== CgPICR_000845 (DHX9) in Cricetulus griseus ==

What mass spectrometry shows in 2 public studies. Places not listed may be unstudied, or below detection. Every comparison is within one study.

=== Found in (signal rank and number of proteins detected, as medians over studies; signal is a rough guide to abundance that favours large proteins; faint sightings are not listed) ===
  V79 cells	no. 240 of 2200 (1 study)
  CHO cells	no. 530 of 1100 (1 study)

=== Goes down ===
  CHO DP-12 cells in fed-batch suspension culture, day 6 | concentrated feed (hyperosmolality) vs control medium addition, day 6 | 2.1× (n=4)
  CHO DP-12 cells in fed-batch suspension culture, day 8 | concentrated feed (hyperosmolality) vs control medium addition, day 8 | 1.8× (n=4)